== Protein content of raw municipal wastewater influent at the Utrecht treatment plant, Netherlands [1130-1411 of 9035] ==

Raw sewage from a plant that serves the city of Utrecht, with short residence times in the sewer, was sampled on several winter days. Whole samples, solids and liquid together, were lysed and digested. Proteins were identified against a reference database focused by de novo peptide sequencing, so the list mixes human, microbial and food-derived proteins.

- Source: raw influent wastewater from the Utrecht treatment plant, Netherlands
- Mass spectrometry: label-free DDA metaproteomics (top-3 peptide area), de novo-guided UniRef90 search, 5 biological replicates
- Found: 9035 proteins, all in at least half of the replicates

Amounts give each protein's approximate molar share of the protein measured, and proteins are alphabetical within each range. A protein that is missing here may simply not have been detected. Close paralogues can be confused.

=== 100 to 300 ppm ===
- A0A145X691 – Citrate synthase
- A0A1C5Y3Z2 – Gram-positive cocci surface proteins LPxTG domain-containing protein
- A0A1H6Q5E6 – Adenylosuccinate synthetase
- A0A1U9JMZ3 – 3-oxoacyl-[acyl-carrier-protein] reductase
- A0A1Y2QV72 – Small ribosomal subunit protein uS7
- A0A241VEQ5 – Peroxiredoxin
- A0A2D5P4M3 – 7-alpha-hydroxysteroid dehydrogenase
- A0A2G6YEE7 – Cell surface protein
- A0A2N6FEZ1 – Chaperonin GroEL
- A0A2T4TCR9 – Pyruvate:ferredoxin oxidoreductase
- A0A373KYL7 – LPXTG cell wall anchor domain-containing protein
- A0A374EY60 – LPXTG cell wall anchor domain-containing protein
- A0A385N3F9 – Bacterioferritin
- A0A3C1E3J3 – Glutamate dehydrogenase
- A0A3D0HNW1 – phosphoenolpyruvate carboxykinase (ATP)
- A0A3D1HUY6 – Elongation factor G
- A0A3D1NRC3 – TonB-dependent receptor plug domain-containing protein
- A0A3N9Z1Y0 – Porin
- A0A415SFG2 – TonB-dependent receptor
- A0A416F3K1 – Glucan-binding protein
- A0A494T3F9 – Imelysin-like iron-regulated protein A-like protein IrpA family
- A0A494TCR0 – Membrane protein insertase YidC
- A0A4D4JE46 – RRM domain-containing protein
- A0A4Q0ZN22 – Aldehyde dehydrogenase
- A0A4Q0ZTE9 – 4-hydroxy-tetrahydrodipicolinate reductase
- A0A5C7SVX3 – 60 kDa chaperonin
- A0A5C8BQY8 – 30S ribosomal protein S1
- A0A6M6IIX9 – Porin
- A0A6N2SCG9 – Maltose-binding periplasmic proteins/domains
- A0A6N9P242 – Carbohydrate ABC transporter substrate-binding protein
- A0A7D7C3Z0 – Enolase
- A0A7V4P9B4 – Succinate--CoA ligase
- A0A8B3ECR4 – DUF4465 domain-containing protein
- A0A927TY63 – 3-hydroxybutyryl-CoA dehydrogenase
- A0A928F005 – NIF system FeS cluster assembly NifU N-terminal domain-containing protein
- A0A929W2T8 – Phosphoenolpyruvate carboxykinase (ATP)
- A0A940Q4Q6 – ATP synthase subunit c
- A0A972IDS9 – Large ribosomal subunit protein uL2
- A0A975SCT4 – Large ribosomal subunit protein bL12
- A0A9D8NKL2 – DNA-directed RNA polymerase subunit beta'
- A0A9D9ZZC3 – Isocitrate lyase
- A0A9E0DMZ2 – S-layer homology domain-containing protein
- A0A9E0EKN8 – OmpA family protein
- A0A9E0GWT2 – Fumarate hydratase
- A0A9E3KFW7 – Chaperonin GroEL
- AACT_0613 – Cold shock protein from Arcobacter acticola
- acnB – Aconitate hydratase B from Arcobacter acticola
- ACP3 – Prostatic acid phosphatase from Homo sapiens
- actP – Cation acetate symporter from Arcobacter ellisii
- actP – Cation acetate symporter from Halarcobacter anaerophilus
- actP2 – Acetate permease from Arcobacter acticola
- AMD01_15525 – Alpha-amylase from Priestia koreensis
- ARG1 – Arginase-1 from Homo sapiens
- atpD_2 – ATP synthase subunit beta from Faecalibacterium prausnitzii
- avenin_Contig 188 – Prolamin from Avena strigosa
- B0174_01665 – Nitrite reductase from Arcobacter caeni
- B0174_08065 – AMP-dependent synthetase from Arcobacter caeni
- BACDOR_02089 – Succinate dehydrogenase flavoprotein subunit from Phocaeicola dorei
- BILFYP9_04797 – 18 kDa heat shock protein from Bacteroides intestinalis
- C6P61_00780 – Porin from Malikia spinosa
- C802_01709 – RidA family protein from Phocaeicola sartorii
- C802_04502 – DUF4465 domain-containing protein from Phocaeicola sartorii
- CASP14 – Caspase-14 from Homo sapiens
- CAT – Catalase from Homo sapiens
- cbiK_1 – Sirohydrochlorin cobaltochelatase from Blautia wexlerae
- CCDG5_0261 – GGGtGRT protein from [Clostridium] cellulosi
- CE91St7_18710 – Heat-shock protein from Phocaeicola dorei
- CG-3 – Beta-conglycinin alpha subunit 1 from Glycine max
- CIB84_000482 – Parvalbumin from Bambusicola thoracicus
- CIB84_001635 – non-specific serine/threonine protein kinase from Bambusicola thoracicus
- CJ668_01835 – Imelysin from Aliarcobacter cryaerophilus
- CJ673_02550 – Uncharacterized protein from Aliarcobacter cryaerophilus
- CJ673_07040 – Imelysin from Aliarcobacter cryaerophilus
- CK820_G0047056 – FLG isoform 1 from Pan troglodytes
- CLCA4 – Calcium-activated chloride channel regulator 4 from Homo sapiens
- COL1A2 – Collagen alpha-2(I) chain from Gallus gallus
- CSV – Vicilin from Theobroma cacao
- CTSD – Cathepsin D from Homo sapiens
- cysC – Multifunctional fusion protein from Pseudomonas rhizosphaerae
- cysN – Multifunctional fusion protein from Stutzerimonas degradans
- cysN – Multifunctional fusion protein from Azotobacter vinelandii
- cysN – Multifunctional fusion protein from Pseudomonas baltica
- cysNC – Multifunctional fusion protein from Metapseudomonas otitidis
- cysNC – Bifunctional enzyme CysN/CysC from Pseudomonas aeruginosa
- D9F05_01465 – DNA-binding protein HU-beta from Escherichia coli
- DFR34_13312 – Flagellin from Rivihabitans pingtungensis
- DOL94_12125 – 30S ribosomal protein S1 from Acinetobacter baumannii
- DW079_10215 – TonB-dependent receptor from Segatella copri
- DW105_12645 – Acid shock protein from Phocaeicola vulgatus
- DW150_06525 – DUF3869 domain-containing protein from Phocaeicola vulgatus
- DW150_17205 – RidA family protein from Phocaeicola vulgatus
- DW783_04415 – TonB-dependent receptor from Phocaeicola vulgatus
- DWW35_04810 – Aminotransferase from Segatella copri
- DXB72_15070 – Peptidase C-terminal archaeal/bacterial domain-containing protein from Agathobacter rectalis
- DXD46_22515 – TonB-dependent receptor from Phocaeicola vulgatus
- E3N88_20444 – ATP synthase subunit beta from Mikania micrantha
- E5VAK0 – Co-chaperonin GroES
- efp – Elongation factor P from Bacteroides reticulotermitis
- EHLA_3039 – Propanediol dehydratase from Anaerobutyricum hallii
- EPX – Eosinophil peroxidase from Homo sapiens
- ERS852420_00976 – L-fucose isomerase and related proteins from Roseburia faecis
- ERS852457_00819 – DUF4465 domain-containing protein from Phocaeicola vulgatus
- ERS852510_02095 – TonB-dependent receptor plug from Bacteroides uniformis
- F7D73_01090 – RagB/SusD family nutrient uptake outer membrane protein from Segatella copri
- F7D73_11665 – Hemin receptor from Segatella copri
- F7D73_12025 – RagB/SusD family nutrient uptake outer membrane protein from Segatella copri
- F7D97_03565 – Uncharacterized protein from Segatella copri
- F994_01790 – Phasin domain-containing protein from Acinetobacter bohemicus
- FLG – Truncated profilaggrin from Homo sapiens
- FLG2 – Filaggrin-2 from Homo sapiens
- FP2_14630 – Probable zinc-binding domain-containing protein from Faecalibacterium prausnitzii
- ftnA – Ferritin from Bacteroides thetaiotaomicron
- FYJ72_12405 – TonB-dependent receptor from Segatella copri
- G113_13955 – Histone-like DNA-binding protein from Aeromonas molluscorum
- G2HTR1 – Acetate permease
- G2HUQ4 – Large ribosomal subunit protein uL29
- gap – Glyceraldehyde-3-phosphate dehydrogenase from Trichococcus flocculiformis
- GAPDH – Glyceraldehyde-3-phosphate dehydrogenase from Gallus gallus
- gdhA – Glutamate dehydrogenase from Faecalibacterium prausnitzii
- GFK26_01335 – Porin from Variovorax paradoxus
- gno_2 – 3-oxoacyl-ACP reductase from Faecalibacterium prausnitzii
- groES – Co-chaperonin GroES from Prevotella heparinolytica
- groL – Chaperonin GroEL from Segatella copri
- groL – Chaperonin GroEL from Aquirhabdus parva
- groL – Chaperonin GroEL from Zoogloea oleivorans
- H9928_07265 – TonB-dependent receptor from Candidatus Phocaeicola excrementipullorum
- hmp – nitric oxide dioxygenase from Acinetobacter johnsonii
- HMPREF1058_01301 – Cell surface protein from Phocaeicola vulgatus
- HMPREF1536_02373 – DUF4465 domain-containing protein from Parabacteroides gordonii
- HMPREF9453_01385 – Methylmalonyl-CoA decarboxylase alpha subunit from Dialister succinatiphilus
- I3842_03G254000 – Cupin type-1 domain-containing protein from Carya illinoinensis
- IGHV3-13 – Immunoglobulin heavy variable 3-13 from Homo sapiens
- J1777_06670 – Nitrous-oxide reductase from Comamonas denitrificans
- JC965_14535 – Porin from Aeromonas caviae
- JEQ12_010136 – Peptidase S1 domain-containing protein from Ovis aries
- KRT6A – Keratin, type II cytoskeletal 6A from Homo sapiens
- KRT78 – Keratin, type II cytoskeletal 78 from Homo sapiens
- LALBA – Alpha-lactalbumin from Homo sapiens
- LOC100547944 – Folate receptor-like domain-containing protein from Meleagris gallopavo
- LOC107320557 – Parvalbumin from Coturnix japonica
- LUCI_1907 – Pyruvate ferredoxin/flavodoxin oxidoreductase from Lucifera butyrica
- M72_00401 – Lipoprotein lplA from Roseburia faecis
- M72_29401 – Flagellin from Roseburia faecis
- mdh – Malate dehydrogenase from Azoarcus sp.
- MUC6 – Mucin 6 from Homo sapiens
- N5I07_02050 – Porin from Aeromonas caviae
- nosZ – Nitrous-oxide reductase from Zoogloea ramigera
- O1433_16320 – DUF4465 domain-containing protein from Bacteroides fragilis
- OCM4 – Parvalbumin from Gallus gallus
- oppA – Stage 0 sporulation protein KA from Faecalibacterium prausnitzii
- P02752 – Riboflavin-binding protein from Gallus gallus
- PATB2 – Patatin-B2 from Solanum tuberosum
- pckA – Phosphoenolpyruvate carboxykinase (ATP) from Agathobacter rectalis
- PL75_07820 – Membrane protein from Neisseria arctica
- ppa – Inorganic pyrophosphatase from Parazoarcus communis
- ppa – Inorganic pyrophosphatase from Acinetobacter bohemicus
- PREVCOP_04151 – Uncharacterized protein from Segatella copri
- PREVCOP_04580 – Outer membrane protein beta-barrel domain-containing protein from Segatella copri
- PROLM20 – Prolamin PPROL 14P from Oryza sativa
- prpC – Citrate synthase from Aliarcobacter thereius
- PSYPI_04903 – sulfate adenylyltransferase from Pseudomonas syringae
- pykF – Pyruvate kinase from Morganella psychrotolerans
- Q05331 – Profilaggrin from Homo sapiens
- R5IXB6 – Pyruvate:ferredoxin oxidoreductase
- R5RUG5 – Flagellin
- R5WXY3 – BMC domain-containing protein
- R6PIM8 – OmpA-like domain-containing protein
- R6XA58 – Preprotein translocase YajC subunit
- RBP – Riboflavin binding protein from Gallus gallus
- RJG51_09070 – Major outer membrane protein from Arcobacter sp. AZ-2023
- RJG51_10245 – Imelysin family protein from Arcobacter sp. AZ-2023
- RJG54_03560 – Imelysin family protein from Arcobacter sp. AZ-2023
- RJG58_04885 – Imelysin family protein from Arcobacter sp. AZ-2023
- RMQ66_09150 – Imelysin family protein from Arcobacter sp. AZ-2023
- RMQ68_07705 – Imelysin family protein from Arcobacter sp. AZ-2023
- RNASE2 – Non-secretory ribonuclease from Homo sapiens
- rplD – Large ribosomal subunit protein uL4 from Paenimyroides tangerinum
- rplI – Large ribosomal subunit protein bL9 from Comamonas denitrificans
- rplJ – Large ribosomal subunit protein uL10 from Aliarcobacter cryaerophilus
- rplO – Large ribosomal subunit protein uL15 from Aliarcobacter cryaerophilus
- rplR – Large ribosomal subunit protein uL18 from Acidovorax ebreus
- rpmC – Large ribosomal subunit protein uL29 from Aliarcobacter butzleri
- rpoB – DNA-directed RNA polymerase subunit beta from Arcobacter cloacae
- rpsE – 30S ribosomal protein S5 from Aliarcobacter trophiarum
- rpsH – Small ribosomal subunit protein uS8 from Flavobacterium psychrophilum
- rpsK – Small ribosomal subunit protein uS11 from Verminephrobacter eiseniae
- rpsK – Small ribosomal subunit protein uS11 from Paracidovorax citrulli
- rpsQ – Small ribosomal subunit protein uS17 from Aliarcobacter cryaerophilus
- SAMN02745977_01612 – Phasin family protein from Brachymonas denitrificans
- SAMN05660349_02345 – Por secretion system C-terminal sorting domain-containing protein from Parabacteroides chartae
- sdhB – Succinate dehydrogenase iron-sulfur subunit from Acinetobacter baumannii
- SOD1 – Superoxide dismutase [Cu-Zn] from Homo sapiens
- TGM3 – Protein-glutamine gamma-glutamyltransferase E from Homo sapiens
- tsf – Elongation factor Ts from Aliarcobacter cryaerophilus
- tuf – Elongation factor Tu from Laribacter hongkongensis
- ugpC – sn-glycerol-3-phosphate import ATP-binding protein UgpC from Agathobacter rectalis
- UniRef100_UPI0003678C66 – nucleoid-associated protein HU-beta
- UniRef100_UPI0004DAFFC4 – porin
- UniRef100_UPI000538A89A – porin
- UniRef100_UPI000825D086 – imelysin family protein
- UniRef100_UPI000826285E – imelysin family protein
- UniRef100_UPI000829C5F9 – imelysin family protein
- UniRef100_UPI00082A57B1 – imelysin family protein
- UniRef100_UPI000E0C2009 – cation acetate symporter
- UniRef100_UPI000E15C831 – nucleoid-associated protein HU-beta
- UniRef100_UPI000E541C93 – TonB-dependent receptor
- UniRef100_UPI00100B96F2 – cation acetate symporter
- UniRef100_UPI00112F0541 – nitrite reductase
- UniRef100_UPI0013AF057F – porin
- UniRef100_UPI00146FD836 – Hsp20/alpha crystallin family protein
- UniRef100_UPI0015B3BB10 – TonB-dependent receptor
- UniRef100_UPI0018DF8EED – 50S ribosomal protein L29
- UniRef100_UPI001ABFD035 – nucleoid-associated protein HU-beta
- UniRef100_UPI001C25D55B – DUF4465 domain-containing protein
- UniRef100_UPI001C377485 – DUF4465 domain-containing protein
- UniRef100_UPI001C3824E7 – Hsp20/alpha crystallin family protein
- UniRef100_UPI001CBDA8A5 – DUF4465 domain-containing protein
- UniRef100_UPI001CFB19F7 – legumin B-like
- UniRef100_UPI001EF10978 – porin
- UniRef100_UPI001F2D81B4 – DUF4465 domain-containing protein
- UniRef100_UPI0020C656A1 – cation acetate symporter
- UniRef100_UPI0021B20388 – imelysin family protein
- UniRef100_UPI0021B27013 – imelysin family protein
- UniRef100_UPI0021B41246 – imelysin family protein
- UniRef100_UPI0021B51A68 – imelysin family protein
- UniRef100_UPI0021B56432 – imelysin family protein
- UniRef100_UPI0021B59A44 – imelysin family protein
- UniRef100_UPI0021B61D48 – imelysin family protein
- UniRef100_UPI0021B61DF7 – imelysin family protein
- UniRef100_UPI0021B653FA – imelysin family protein
- UniRef100_UPI0021B65D76 – imelysin family protein
- UniRef100_UPI0021B67AD4 – imelysin family protein
- UniRef100_UPI0021B68DD4 – imelysin family protein
- UniRef100_UPI0021C74C6F – porin
- UniRef100_UPI0022E29435 – nucleoid-associated protein HU-beta
- UniRef100_UPI0022E7C72E – TonB-dependent receptor
- UniRef100_UPI00244111FA – nucleoid-associated protein HU-beta
- UniRef100_UPI00258E9F1A – DUF4465 domain-containing protein
- UniRef100_UPI0026F2A462 – DUF4465 domain-containing protein
- UniRef100_UPI0029D4678D – porin
- UniRef100_UPI002B46931D – nucleoid-associated protein HU-beta
- UniRef100_UPI002B46F837 – porin
- UniRef100_UPI002B474EA9 – porin
- UniRef100_UPI002B48119E – porin
- UniRef100_UPI002B48C38B – porin
- UniRef100_UPI002B49613C – nucleoid-associated protein HU-beta
- UniRef100_UPI002B4A9A66 – nucleoid-associated protein HU-beta
- UniRef100_UPI0030143203 – porin
- UniRef90_UPI0003B5FFEC – OmpA family protein
- UniRef90_UPI0004803851 – hypothetical protein
- UniRef90_UPI000B6D6CB6 – 2 3 4 5-tetrahydropyridine-2 6-dicarboxylate N-succinyltransferase
- UniRef90_UPI000E0C2009 – cation acetate symporter
- UniRef90_UPI000EB1D39A – sulfate adenylyltransferase subunit CysN
- UniRef90_UPI0016883356 – sulfate adenylyltransferase subunit CysN
- UniRef90_UPI00189B9750 – NPXTG-anchored protein
- UniRef90_UPI00189E0B4B – flagellin
- UniRef90_UPI0019CE3AA9 – sulfate adenylyltransferase subunit CysN
- UniRef90_UPI001CEE081A – Non-secretory ribonuclease
- UniRef90_UPI001CFB19F7 – legumin B-like
- UniRef90_UPI001D0284D9 – F0F1 ATP synthase subunit alpha
- UniRef90_UPI0021B5B334 – major outer membrane protein
- UniRef90_UPI002230D30B – hypothetical protein
- UniRef90_UPI0022A86AAA – BapA prefix-like domain-containing protein
- UniRef90_UPI00242F4691 – elongation factor Tu
- UniRef90_UPI0025FDB2B3 – hypothetical protein
- UniRef90_UPI002619F085 – TAXI family TRAP transporter solute-binding subunit
- UniRef90_UPI002625E1EA – outer membrane protein OmpA
- UniRef90_UPI00262E96DD – cell surface protein
- UniRef90_UPI00264A01FC – YadA C-terminal domain-containing protein
- UniRef90_UPI0026740D13 – S-layer homology domain-containing protein
- UniRef90_UPI0026EE7F0A – hypothetical protein
- UniRef90_UPI0026F06EE2 – hypothetical protein
- UniRef90_UPI0026F2A462 – DUF4465 domain-containing protein
- UniRef90_UPI0027D3001A – extracellular solute-binding protein
- UniRef90_UPI002898E0DC – cell surface protein
- UniRef90_UPI002AA81041 – BT_3928 family protein
- UniRef90_UPI002E31FC19 – hypothetical protein
- uxaC – Uronate isomerase from Xylanibacter ruminicola
- yabJ – 2-iminobutanoate/2-iminopropanoate deaminase from Phocaeicola vulgatus
- yajC – Preprotein translocase subunit YajC from Segatella hominis
- yiaY – Putative alcohol dehydrogenase with dehydroquinate synthase-like domain from Aeromonas schubertii
- ZIOFF_030124 – Bulb-type lectin domain-containing protein from Zingiber officinale